Title: Gallus gallus Uncharacterized protein (SRSF5)

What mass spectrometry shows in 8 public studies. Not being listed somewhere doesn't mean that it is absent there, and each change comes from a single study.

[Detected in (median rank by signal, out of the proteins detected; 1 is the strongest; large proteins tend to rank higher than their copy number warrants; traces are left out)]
  midbrain: #910 of 5800 (1 study)
  embryonic fibroblasts: #630 of 2300 (1 study)
  brain: #1700 of 6300 (1 study)
  chondrogenic micromass culture: #3000 of 5900 (1 study)
  liver: #3200 of 5300 (1 study)
  DT40 cells: #4100 of 6100 (1 study)

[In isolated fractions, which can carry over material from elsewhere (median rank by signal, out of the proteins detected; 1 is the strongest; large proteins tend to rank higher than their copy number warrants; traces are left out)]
  DT40 cells, chromatin: #1100 of 4200 (1 study)

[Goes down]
  day 15 vs day 1 of chondrogenic culture, in chondrogenic micromass cultures from chicken embryonic limb bud chondroprogenitor cells: 3.8x (n=3)
  day 6 vs day 1 of chondrogenic culture, in chondrogenic micromass cultures from chicken embryonic limb bud chondroprogenitor cells: 2.4x (n=3)

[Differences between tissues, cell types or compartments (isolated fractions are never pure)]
  migrasomes (collagen) vs cell body, in Gallus gallus embryo cells: 1.8x lower (n=3)
  migrasomes (trypsin) vs cell body, in Gallus gallus embryo cells: 1.5x lower (n=2)